## Sus scrofa DHRS11 (Dehydrogenase/reductase SDR family member 11)

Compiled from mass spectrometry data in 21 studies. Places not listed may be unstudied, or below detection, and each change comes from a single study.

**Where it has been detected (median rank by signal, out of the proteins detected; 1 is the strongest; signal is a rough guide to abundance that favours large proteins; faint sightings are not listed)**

* right ventricle; rank 190 of 5000 (1 study)
* left ventricle; rank 190 of 5000 (1 study)
* right atrium; rank 240 of 5200 (1 study)
* left atrium; rank 260 of 5200 (1 study)
* duodenum; rank 230 of 3500 (1 study)
* jejunum; rank 150 of 1300 (1 study)
* jejunum; rank 300 of 3500 (1 study)
* heart left ventricle; rank 280 of 2400 (2 studies, 270 to 300)
* heart; rank 300 of 2400 (1 study)
* jejunum (Sus scrofa domesticus with Porcine epidemic diarrhea virus); rank 260 of 1300 (1 study)
* ileum; rank 440 of 3300 (1 study)
* stomach pylorus; rank 480 of 3000 (1 study)
* liver; rank 380 of 1900 (1 study)
* heart; rank 360 of 1400 (1 study)
* caudate nucleus; rank 710 of 5100 (1 study)
* cecum; rank 670 of 3500 (1 study)
* proximal colon; rank 780 of 3500 (1 study)
* pancreatic ductal organoids; rank 1300 of 8300 (1 study)
* peripheral blood mononuclear cells; rank 800 of 2800 (1 study)
* pancreas; rank 1400 of 6500 (2 studies, 1000 to 1800)
* distal colon; rank 1000 of 3200 (1 study)
* cerebral cortex; rank 1200 of 4600 (1 study)
* lung; rank 1600 of 6100 (1 study)
* small intestine submucosa; rank 760 of 1300 (1 study)
* artery; rank 1100 of 2100 (1 study)
* skeletal muscle; rank 1500 of 3000 (1 study)
* airway leukocytes; rank 1500 of 2400 (1 study)
* longissimus dorsi muscle; rank 2300 of 5100 (1 study)
* anterior pituitary cells; rank 2900 of 6400 (1 study)
* lung lower lobe; rank 2000 of 3200 (1 study)
* lung upper lobe; rank 2000 of 2900 (1 study)

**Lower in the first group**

* PEDV infection vs uninfected control [jejunum of 7-day-old piglets]: 1.8x (n=7)
* 6 months vs 0 months old, small-body Lijiang pigs [longissimus dorsi muscle of small-body Lijiang pigs]: 1.6x (n=3)